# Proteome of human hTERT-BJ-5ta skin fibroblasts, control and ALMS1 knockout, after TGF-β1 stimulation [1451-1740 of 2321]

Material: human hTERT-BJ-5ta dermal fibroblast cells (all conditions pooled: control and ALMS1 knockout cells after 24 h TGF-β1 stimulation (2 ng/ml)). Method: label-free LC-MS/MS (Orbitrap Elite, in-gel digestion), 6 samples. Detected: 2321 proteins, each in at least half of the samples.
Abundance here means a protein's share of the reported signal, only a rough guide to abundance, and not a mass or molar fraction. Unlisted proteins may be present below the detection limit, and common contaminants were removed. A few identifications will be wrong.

| gene or accession | protein name | share (ppm) | found in |
| --- | --- | --- | --- |
| CLMP | CXADR-like membrane protein | 91 | 6/6 |
| ARFGAP3 | ADP-ribosylation factor GTPase-activating protein 3 | 91 | 5/6 |
| H1-10 | Histone H1.10 | 91 | 6/6 |
| LIMS1 | LIM and senescent cell antigen-like-containing domain protein 1 | 90 | 6/6 |
| RCC1 | Regulator of chromosome condensation 1 isoform 2 | 90 | 6/6 |
| TSPAN4 | Tetraspanin | 90 | 6/6 |
| PGM2 | Phosphopentomutase | 90 | 6/6 |
| TBL1XR1 | F-box-like/WD repeat-containing protein TBL1XR1 | 90 | 6/6 |
| ABCD3 | ATP-binding cassette sub-family D member 3 | 89 | 6/6 |
| GNAQ | Guanine nucleotide binding protein (G protein), q polypeptide, isoform CRA_c | 89 | 6/6 |
| STIM1 | STIM1L | 89 | 6/6 |
| hCG_23833 | HCG23833, isoform CRA_b | 89 | 5/6 |
| UCHL5 | Ubiquitin carboxyl-terminal hydrolase | 89 | 5/6 |
| SEPHS1 | Selenide, water dikinase 1 | 89 | 6/6 |
| TMED5 | Transmembrane emp24 domain-containing protein 5 | 89 | 6/6 |
| LOX | Lysyl oxidase | 88 | 5/6 |
| LPCAT1 | Lysophosphatidylcholine acyltransferase 1 | 88 | 6/6 |
| ATP6V1H | V-type proton ATPase subunit H | 88 | 6/6 |
| H6PD | GDH/6PGL endoplasmic bifunctional protein | 88 | 5/6 |
| BZW2 | Basic leucine zipper and W2 domains 2, isoform CRA_a | 88 | 6/6 |
| COPS5 | COP9 constitutive photomorphogenic homolog subunit 5 (Arabidopsis), isoform CRA_a | 88 | 6/6 |
| GAA | Glucosidase, alpha acid (Pompe disease, glycogen storage disease type II), isoform CRA_a | 88 | 4/6 |
| APPL2 | DCC-interacting protein 13-beta | 88 | 6/6 |
| HP1BP3 | Heterochromatin protein 1-binding protein 3 | 87 | 6/6 |
| GOLM2 | Protein GOLM2 | 87 | 4/6 |
| SIL1 | Nucleotide exchange factor SIL1 | 87 | 6/6 |
| IFITM2 | IFITM2 protein | 87 | 3/6 |
| A8K940 | cDNA FLJ77630, highly similar to Homo sapiens BPY2 interacting protein 1, mRNA | 87 | 6/6 |
| PDS5A | Sister chromatid cohesion protein PDS5 homolog A | 87 | 6/6 |
| ACP2 | Lysosomal acid phosphatase | 87 | 6/6 |
| GOLGA4 | Golgin subfamily A member 4 | 87 | 6/6 |
| TIMP3 | Metalloproteinase inhibitor 3 | 87 | 4/6 |
| C15orf24 | Chromosome 15 open reading frame 24, isoform CRA_b | 87 | 4/6 |
| PFKL | ATP-dependent 6-phosphofructokinase, liver type | 87 | 6/6 |
| NUCB2 | Nucleobindin 2, isoform CRA_b | 87 | 5/6 |
| DLG1 | Disks large homolog 1 | 87 | 6/6 |
| IGF2BP2 | Insulin-like growth factor 2 mRNA-binding protein 2 | 86 | 6/6 |
| MAP2K2 | Dual specificity mitogen-activated protein kinase kinase 2 | 86 | 5/6 |
| RCN2 | Reticulocalbin-2 | 86 | 6/6 |
| IDI1 | Isopentenyl-diphosphate Delta-isomerase 1 | 86 | 6/6 |
| NIPSNAP3A | Protein NipSnap homolog 3A | 86 | 6/6 |
| RUSF1 | RUS family member 1 | 86 | 6/6 |
| WDR82 | WD repeat-containing protein 82 | 86 | 5/6 |
| CUL2 | Cullin-2 | 85 | 6/6 |
| NIT2 | Omega-amidase NIT2 | 85 | 6/6 |
| STXBP1 | Syntaxin-binding protein 1 | 85 | 6/6 |
| CHLSN | Protein cholesin | 85 | 4/6 |
| DDX46 | Probable ATP-dependent RNA helicase DDX46 | 85 | 6/6 |
| RAD23A | RAD23 homolog A (S. cerevisiae), isoform CRA_a | 85 | 6/6 |
| RTF2 | Replication termination factor 2 | 85 | 5/6 |
| SQLE | Squalene monooxygenase | 85 | 6/6 |
| SART3 | Spliceosome associated factor 3, U4/U6 recycling protein | 85 | 6/6 |
| B2RAH7 | cDNA, FLJ94921, highly similar to Homo sapiens prolyl endopeptidase (PREP), mRNA | 85 | 6/6 |
| CUL1 | Cullin 1, isoform CRA_b | 85 | 6/6 |
| DRG1 | Developmentally-regulated GTP-binding protein 1 | 85 | 6/6 |
| B3KWV6 | Cytoplasmic FMR1-interacting protein | 84 | 6/6 |
| hCG_1989366 | HCG1989366, isoform CRA_a | 84 | 6/6 |
| B3KTT0 | cDNA FLJ38675 fis, clone IMR322000243, highly similar to Nucleoporin Nup43 | 84 | 5/6 |
| HMGCS1 | 3-hydroxy-3-methylglutaryl coenzyme A synthase | 84 | 6/6 |
| PIGT | GPI transamidase component PIG-T | 84 | 6/6 |
| SMS | Spermine synthase | 83 | 6/6 |
| B3KNC3 | cDNA FLJ14222 fis, clone NT2RP3003992, highly similar to Nucleolar complex protein 2 homolog | 83 | 6/6 |
| RAE1 | mRNA export factor | 83 | 5/6 |
| RFC4 | Replication factor C subunit 4 | 83 | 6/6 |
| COASY | Bifunctional coenzyme A synthase | 83 | 6/6 |
| GSTM2 | Glutathione S-transferase | 83 | 6/6 |
| RAB13 | RAB13 protein | 83 | 4/6 |
| SERINC1 | Serine incorporator 1 | 83 | 4/6 |
| UMPS | Uridine monophosphate synthetase (Orotate phosphoribosyl transferase and orotidine-5'-decarboxylase), isoform CRA_b | 83 | 6/6 |
| CLTA | Clathrin light chain A | 83 | 5/6 |
| ADGRE5 | Adhesion G protein-coupled receptor E5 | 82 | 6/6 |
| SNTB2 | Beta-2-syntrophin | 82 | 6/6 |
| MTX2 | Metaxin-2 | 82 | 5/6 |
| NCKAP1 | Nck-associated protein 1 | 82 | 6/6 |
| NUP133 | Nuclear pore complex protein Nup133 | 82 | 6/6 |
| HOOK3 | Protein Hook homolog 3 | 82 | 6/6 |
| MRPL37 | Large ribosomal subunit protein mL37 | 82 | 6/6 |
| PRPF6 | Pre-mRNA-processing factor 6 | 82 | 6/6 |
| KDELC2 | KDEL (Lys-Asp-Glu-Leu) containing 2, isoform CRA_a | 81 | 6/6 |
| CIRBP | Cold-inducible RNA-binding protein | 81 | 6/6 |
| MOB1B | MOB kinase activator 1B | 81 | 6/6 |
| Q8TA92 | Similar to AFG3 ATPase family gene 3-like 2 (Yeast) | 81 | 6/6 |
| ATXN2 | Ataxin-2 | 81 | 5/6 |
| AP3M1 | AP-3 complex subunit mu-1 | 81 | 6/6 |
| VPS4B | Vacuolar protein sorting 4B (Yeast), isoform CRA_a | 81 | 6/6 |
| ARHGEF2 | Rho guanine nucleotide exchange factor 2 | 81 | 5/6 |
| ACOT7 | Cytosolic acyl coenzyme A thioester hydrolase | 80 | 4/6 |
| RFC3 | Replication factor C (Activator 1) 3, 38kDa, isoform CRA_a | 80 | 6/6 |
| YME1L1 | ATP-dependent zinc metalloprotease YME1L1 | 80 | 5/6 |
| COPS8 | COP9 constitutive photomorphogenic homolog subunit 8 (Arabidopsis), isoform CRA_a | 80 | 6/6 |
| PGAM5 | Serine/threonine-protein phosphatase PGAM5, mitochondrial | 80 | 4/6 |
| COL12A1 | Collagen alpha-1(XII) chain | 80 | 5/6 |
| IGF2BP3 | Insulin-like growth factor 2 mRNA-binding protein 3 | 79 | 6/6 |
| FSTL1 | Follistatin-related protein 1 | 79 | 6/6 |
| RAB11FIP5 | Rab11 family-interacting protein 5 | 79 | 5/6 |
| ITPA | Nucleotide diphosphatase | 79 | 4/6 |
| LUM | Lumican | 79 | 6/6 |
| MME | Membrane metallo-endopeptidase | 79 | 6/6 |
| CEP170 | Centrosomal protein of 170 kDa | 79 | 6/6 |
| IKIP | IKIP protein | 79 | 4/6 |
| KPNA1 | Importin subunit alpha-5 | 79 | 6/6 |
| COPS7A | COP9 signalosome complex subunit 7a | 79 | 6/6 |
| B3GLCT | Beta-1,3-glucosyltransferase | 79 | 4/6 |
| CNOT3 | CCR4-NOT transcription complex, subunit 3, isoform CRA_a | 79 | 5/6 |
| ARMT1 | Damage-control phosphatase ARMT1 | 78 | 6/6 |
| B2R9H3 | cDNA, FLJ94391, highly similar to Homo sapiens serine (or cysteine) proteinase inhibitor, clade B (ovalbumin), member 8 (SERPINB8), mRNA | 78 | 5/6 |
| TXLNA | Alpha-taxilin | 78 | 6/6 |
| EFHD2 | EF-hand domain family, member D2, isoform CRA_a | 78 | 6/6 |
| ALG1 | Chitobiosyldiphosphodolichol beta-mannosyltransferase | 78 | 6/6 |
| CIAPIN1 | Anamorsin | 78 | 5/6 |
| SLIRP | SRA stem-loop-interacting RNA-binding protein, mitochondrial | 78 | 4/6 |
| DDR2 | Discoidin domain-containing receptor 2 | 78 | 6/6 |
| PHLDB1 | Pleckstrin homology-like domain family B member 1 | 78 | 6/6 |
| APOA1BP | NAD(P)H-hydrate epimerase | 78 | 6/6 |
| FIS1 | Mitochondrial fission 1 protein | 78 | 6/6 |
| SPCS1 | Signal peptidase complex subunit 1 | 78 | 3/6 |
| EIF2AK2 | Interferon-induced, double-stranded RNA-activated protein kinase | 78 | 6/6 |
| HSPE1 | 10 kDa heat shock protein, mitochondrial | 77 | 5/6 |
| SNRPE | Small nuclear ribonucleoprotein E | 77 | 6/6 |
| PEF1 | Peflin | 77 | 6/6 |
| ALDH2 | Aldehyde dehydrogenase, mitochondrial | 77 | 6/6 |
| CD248 | Endosialin | 77 | 6/6 |
| SPPL2A | Signal peptide peptidase-like 2A | 77 | 4/6 |
| PPP1R7 | Protein phosphatase 1, regulatory subunit 7, isoform CRA_b | 77 | 6/6 |
| NUP107 | Nuclear pore complex protein Nup107 | 77 | 6/6 |
| TTLL12 | Tubulin tyrosine ligase-like family, member 12, isoform CRA_a | 76 | 5/6 |
| B2RBP3 | cDNA, FLJ95615, highly similar to Homo sapiens ubiquitin-activating enzyme E1C (UBA3 homolog, yeast)(UBE1C), mRNA | 76 | 5/6 |
| B4E245 | cDNA FLJ61538, highly similar to Switch-associated protein 70 | 76 | 6/6 |
| ATP2C1 | Calcium-transporting ATPase type 2C member 1 | 76 | 6/6 |
| PLXNB2 | Plexin-B2 | 76 | 6/6 |
| AXL | Tyrosine-protein kinase receptor UFO | 76 | 5/6 |
| EIF4A3 | Eukaryotic initiation factor 4A-III | 76 | 6/6 |
| PRKAG1 | 5'-AMP-activated protein kinase subunit gamma-1 | 75 | 6/6 |
| TRMT10C | tRNA methyltransferase 10 homolog C | 75 | 6/6 |
| NUP58 | Nucleoporin p58/p45 | 75 | 6/6 |
| UBXN1 | UBX domain-containing protein 1 | 75 | 6/6 |
| IPO4 | Importin-4 | 75 | 6/6 |
| GMPPB | GDP-mannose pyrophosphorylase B, isoform CRA_a | 75 | 5/6 |
| SLC25A22 | Mitochondrial glutamate carrier 1 | 75 | 5/6 |
| NCBP1 | Nuclear cap-binding protein subunit 1 | 75 | 6/6 |
| ABCE1 | ATP-binding cassette sub-family E member 1 | 75 | 6/6 |
| SEC24A | Protein transport protein Sec24A | 75 | 6/6 |
| PIGK | GPI-anchor transamidase | 75 | 6/6 |
| A8K962 | cDNA FLJ77827, highly similar to Human upstream binding factor (hUBF) | 74 | 4/6 |
| UFSP2 | Ufm1-specific protease 2 | 74 | 5/6 |
| TCF25 | Ribosome quality control complex subunit TCF25 | 74 | 6/6 |
| ANKRD13A | Ankyrin repeat domain-containing protein 13A | 73 | 5/6 |
| B3KQF4 | cDNA FLJ90373 fis, clone NT2RP2004606, highly similar to Metalloproteinase inhibitor 1 | 73 | 5/6 |
| NT5DC2 | 5'-nucleotidase domain-containing protein 2 | 73 | 6/6 |
| EXOC2 | Exocyst complex component 2, isoform CRA_a | 73 | 6/6 |
| TK1 | Thymidine kinase | 72 | 5/6 |
| HCCS | Cytochrome c heme lyase | 72 | 6/6 |
| NDUFB9 | NADH dehydrogenase [ubiquinone] 1 beta subcomplex subunit 9 | 72 | 6/6 |
| PLEKHO2 | Pleckstrin homology domain-containing family O member 2 | 72 | 6/6 |
| ITGA6 | Integrin alpha-6 | 72 | 6/6 |
| RMDN1 | Regulator of microtubule dynamics protein 1 | 72 | 4/6 |
| SPRYD4 | SPRY domain-containing protein 4 | 72 | 4/6 |
| FKBP7 | Peptidyl-prolyl cis-trans isomerase FKBP7 | 72 | 3/6 |
| IMPDH1 | Inosine-5'-monophosphate dehydrogenase 1 | 72 | 5/6 |
| NDUFV2 | NADH dehydrogenase [ubiquinone] flavoprotein 2, mitochondrial | 72 | 5/6 |
| UFL1 | E3 UFM1-protein ligase 1 | 71 | 6/6 |
| EIF1AY | Eukaryotic translation initiation factor 1A, Y-chromosomal | 71 | 4/6 |
| ESYT2 | Extended synaptotagmin-2 | 71 | 6/6 |
| COL4A2 | Collagen, type IV, alpha 2, isoform CRA_a | 71 | 3/6 |
| OGT | UDP-N-acetylglucosamine--peptide N-acetylglucosaminyltransferase 110 kDa subunit | 71 | 6/6 |
| IPO9 | Importin-9 | 70 | 6/6 |
| NFKB1 | Nuclear factor NF-kappa-B p105 subunit | 70 | 4/6 |
| DCBLD1 | Discoidin, CUB and LCCL domain-containing protein 1 | 70 | 5/6 |
| SGSH | N-sulphoglucosamine sulphohydrolase | 70 | 3/6 |
| HEL-75 | Glutathione reductase | 70 | 6/6 |
| B2RDP6 | cDNA, FLJ96709, highly similar to Homo sapiens glutamate rich WD repeat protein GRWD (GRWD), mRNA | 70 | 6/6 |
| B2R7U4 | Heme oxygenase | 70 | 6/6 |
| HACD3 | Very-long-chain (3R)-3-hydroxyacyl-CoA dehydratase 3 | 70 | 4/6 |
| ADAM10 | Disintegrin and metalloproteinase domain-containing protein 10 | 69 | 5/6 |
| ATP6V1E1 | ATPase, H+ transporting, lysosomal 31kDa, V1 subunit E isoform 1 | 69 | 6/6 |
| DCTN3 | Dynactin subunit 3 | 69 | 6/6 |
| MPZL1 | Myelin protein zero-like 1, isoform CRA_b | 69 | 5/6 |
| PAIP1 | Polyadenylate-binding protein-interacting protein 1 | 69 | 5/6 |
| NDUFS8 | NADH dehydrogenase [ubiquinone] iron-sulfur protein 8, mitochondrial | 69 | 6/6 |
| MBOAT7 | Membrane-bound acylglycerophosphatidylinositol O-acyltransferase MBOAT7 | 69 | 5/6 |
| TMEM2 | Transmembrane protein 2, isoform CRA_b | 69 | 6/6 |
| EXOC7 | Exocyst complex component 7 | 69 | 6/6 |
| UBE2Z | Ubiquitin-conjugating enzyme E2 Z | 69 | 5/6 |
| APRT | Adenine phosphoribosyltransferase | 68 | 6/6 |
| PRPF31 | U4/U6 small nuclear ribonucleoprotein Prp31 | 68 | 6/6 |
| B7Z532 | cDNA FLJ51028, highly similar to 60 kDa heat shock protein, mitochondrial | 68 | 5/6 |
| MMS19 | MMS19 nucleotide excision repair protein homolog | 68 | 6/6 |
| FLOT1 | Flotillin-1 | 68 | 6/6 |
| Q9Y3E8 | CGI-150 protein | 68 | 5/6 |
| DPM1 | Dolichol-phosphate mannosyltransferase subunit 1 | 68 | 5/6 |
| FAM82C | Family with sequence similarity 82, member C, isoform CRA_a | 68 | 6/6 |
| A8KA19 | cDNA FLJ75831, highly similar to Homo sapiens exportin, tRNA (nuclear export receptor for tRNAs) (XPOT), mRNA | 67 | 6/6 |
| DCTN4 | Dynactin subunit 4 | 67 | 5/6 |
| GOLPH3 | Golgi phosphoprotein 3 | 67 | 6/6 |
| DNAJC10 | DnaJ homolog subfamily C member 10 | 67 | 6/6 |
| ERBIN | Erbin | 67 | 6/6 |
| B3KM97 | cDNA FLJ10554 fis, clone NT2RP2002385, highly similar to Synaptic glycoprotein SC2 | 67 | 4/6 |
| ARHGEF7 | Rho guanine nucleotide exchange factor 7 | 67 | 6/6 |
| HEBP1 | Heme binding protein 1, isoform CRA_a | 67 | 6/6 |
| HSPA13 | Heat shock 70 kDa protein 13 | 67 | 4/6 |
| SMTN | Smoothelin | 66 | 5/6 |
| IFIT3 | Interferon-induced protein with tetratricopeptide repeats 3, isoform CRA_a | 66 | 3/6 |
| ABI1 | Abl interactor 1 | 66 | 4/6 |
| IST1 | IST1 homolog | 66 | 6/6 |
| B3KPC7 | Actin-related protein 2/3 complex subunit 5 | 66 | 5/6 |
| LAMB2 | Laminin, beta 2 (Laminin S), isoform CRA_a | 66 | 6/6 |
| IDE | Insulin-degrading enzyme | 66 | 6/6 |
| MSH2 | DNA mismatch repair protein Msh2 | 66 | 6/6 |
| NAGA | Alpha-N-acetylgalactosaminidase | 65 | 4/6 |
| ABCF3 | ATP-binding cassette sub-family F member 3 | 65 | 6/6 |
| SNRPB2 | U2 small nuclear ribonucleoprotein B'' | 65 | 6/6 |
| TWF1 | Twinfilin-1 | 65 | 5/6 |
| WASF2 | Actin-binding protein WASF2 | 65 | 6/6 |
| GATAD2A | GATA zinc finger domain containing 2A, isoform CRA_a | 65 | 4/6 |
| RAB34 | Ras-related protein Rab-34 | 65 | 6/6 |
| POP1 | Processing of 1, ribonuclease P/MRP subunit (S. cerevisiae) | 64 | 5/6 |
| B4E0E0 | cDNA FLJ54898, highly similar to Homo sapiens transmembrane protein 41B (TMEM41B), mRNA | 64 | 6/6 |
| HBEBP2BPA | HBeAg-binding protein 2 binding protein A | 64 | 6/6 |
| SH3KBP1 | SH3 domain-containing kinase-binding protein 1 | 64 | 4/6 |
| DNAJC9 | DnaJ homolog subfamily C member 9 | 64 | 5/6 |
| NUP153 | Nuclear pore complex protein Nup153 | 64 | 6/6 |
| METAP1 | Methionine aminopeptidase 1 | 64 | 4/6 |
| TNPO2 | Transportin 2 (Importin 3, karyopherin beta 2b), isoform CRA_b | 63 | 6/6 |
| TSR1 | Pre-rRNA-processing protein TSR1 homolog | 63 | 3/6 |
| TRIP6 | Thyroid receptor-interacting protein 6 | 63 | 6/6 |
| B3KMS0 | Condensin complex subunit 1 | 63 | 6/6 |
| EHBP1 | EH domain-binding protein 1 | 63 | 4/6 |
| PUS7 | Pseudouridylate synthase 7 homolog | 63 | 6/6 |
| A0A1U9X8E2 | Proteasome subunit beta type | 63 | 4/6 |
| HEL117 | Epididymis luminal protein 117 | 63 | 6/6 |
| B3KVH4 | Non-specific serine/threonine protein kinase | 63 | 5/6 |
| INPP4B | Type II inositol 3,4-bisphosphate 4-phosphatase | 63 | 5/6 |
| BCAT2 | Branched-chain-amino-acid aminotransferase | 62 | 6/6 |
| AKAP12 | A-kinase anchor protein 12 | 62 | 5/6 |
| CLCC1 | Chloride channel CLIC-like protein 1 | 62 | 6/6 |
| MTCH1 | MTCH1 protein | 62 | 5/6 |
| NUFIP2 | FMR1-interacting protein NUFIP2 | 62 | 6/6 |
| B2R6F5 | Protein XRP2 | 62 | 4/6 |
| GNPAT | Dihydroxyacetone phosphate acyltransferase | 62 | 6/6 |
| TBC1D23 | TBC1 domain family member 23 | 61 | 5/6 |
| RANBP2 | E3 SUMO-protein ligase RanBP2 | 61 | 6/6 |
| CUL3 | Cullin-3 | 61 | 5/6 |
| RBMX | RNA-binding motif protein, X chromosome | 61 | 4/6 |
| Q7Z4X0 | MO25-like protein | 61 | 6/6 |
| TXNRD2 | Thioredoxin reductase 2, mitochondrial | 61 | 5/6 |
| LYPLA2 | Lysophospholipase II, isoform CRA_f | 61 | 6/6 |
| B2R6H7 | cDNA, FLJ92955, highly similar to Homo sapiens transportin-SR (TRN-SR), mRNA | 61 | 6/6 |
| SNX12 | Sorting nexin-12 | 61 | 6/6 |
| PSMD9 | 26S proteasome non-ATPase regulatory subunit 9 | 61 | 6/6 |
| MTX1 | Metaxin-1 | 61 | 6/6 |
| C11orf68 | UPF0696 protein C11orf68 | 61 | 5/6 |
| RPRD1B | Regulation of nuclear pre-mRNA domain-containing protein 1B | 61 | 6/6 |
| DKFZp686C1054 | THUMP domain-containing protein 1 | 61 | 6/6 |
| KIF23 | Kinesin-like protein KIF23 | 61 | 6/6 |
| DDX3Y | DEAD (Asp-Glu-Ala-Asp) box polypeptide 3, Y-linked, isoform CRA_a | 61 | 6/6 |
| CCAR1 | Cell division cycle and apoptosis regulator protein 1 | 61 | 6/6 |
| CSNK1A1 | Casein kinase I isoform alpha | 61 | 6/6 |
| DPP7 | Dipeptidyl peptidase 2 | 61 | 4/6 |
| RHOT2 | Mitochondrial Rho GTPase 2 | 61 | 5/6 |
| NELFB | Negative elongation factor B | 60 | 6/6 |
| HMGCL | Hydroxymethylglutaryl-CoA lyase, mitochondrial | 60 | 5/6 |
| GFUS | GDP-L-fucose synthase | 60 | 3/6 |
| HSPBP1 | Hsp70-binding protein 1 | 60 | 5/6 |
| A8K2U2 | cDNA FLJ75392, highly similar to Homo sapiens hexokinase II (HKII) mRNA | 60 | 6/6 |
| NAB2 | NGFI-A-binding protein 2 | 60 | 6/6 |
| A0A140VKH3 | Testis tissue sperm-binding protein Li 90mP | 59 | 4/6 |
| CUL4A | Cullin-4A | 59 | 6/6 |
| A8QI98 | Exosome complex exonuclease RRP44 | 59 | 6/6 |
| MRPL28 | Large ribosomal subunit protein bL28m | 59 | 6/6 |
| METAP2 | Methionine aminopeptidase 2 | 59 | 6/6 |
| BLVRB | Flavin reductase (NADPH) | 59 | 4/6 |
| ARSB | Arylsulfatase B, isoform CRA_a | 59 | 5/6 |
| HNRPLL | Heterogeneous nuclear ribonucleoprotein L-like isoform 2 | 59 | 6/6 |
| RANBP3 | Ran-binding protein 3 | 59 | 6/6 |
| A8K2L6 | Annexin | 58 | 3/6 |
| BLMH | Bleomycin hydrolase | 58 | 4/6 |
| TGFBI | Transforming growth factor-beta-induced protein ig-h3 | 58 | 6/6 |
| B3KMV8 | cDNA FLJ12766 fis, clone NT2RP2001520, highly similar to Calcium-binding mitochondrial carrier protein Aralar1 | 58 | 6/6 |
| TBC1D5 | TBC1 domain family member 5 | 58 | 6/6 |
| CPQ | Carboxypeptidase Q | 58 | 3/6 |
| B4DR36 | cDNA FLJ56414, highly similar to Homo sapiens proline-, glutamic acid-, leucine-rich protein 1 (PELP1), mRNA | 58 | 5/6 |
| NUP88 | Nuclear pore complex protein Nup88 | 57 | 4/6 |
| B2RD51 | Proteasome assembly chaperone 1 | 57 | 6/6 |
| MEPCE | 7SK snRNA methylphosphate capping enzyme | 57 | 5/6 |
| CLPB | Caseinolytic peptidase B protein homolog | 57 | 6/6 |
| UBE3A | Ubiquitin-protein ligase E3A | 57 | 6/6 |
| Q8NFH9 | MLL/SEPTIN6 fusion protein | 57 | 3/6 |
| YARS2 | Tyrosine--tRNA ligase, mitochondrial | 57 | 4/6 |
| EPN1 | Epsin-1 | 57 | 6/6 |
| PEX14 | Peroxisomal membrane protein PEX14 | 57 | 6/6 |